**PP_4642 – Cyclic diguanosine monophosphate-binding protein in Pseudomonas putida [Q88E26]**

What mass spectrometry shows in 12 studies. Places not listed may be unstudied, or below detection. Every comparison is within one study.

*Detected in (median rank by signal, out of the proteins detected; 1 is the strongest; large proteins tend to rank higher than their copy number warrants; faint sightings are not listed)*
- cultured cells | #850 of 2000 (12 studies, middle half 670 to 1000)

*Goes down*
- Pseudomonas putida KT2440 strain HGL0496 cultured in M9 glucose medium; isoprenol vs no isoprenol: 4.3× (n=3)
- Pseudomonas putida KT2440 strain HGL0500 cultured in M9 glucose medium; isoprenol vs no isoprenol: 2.5× (n=3)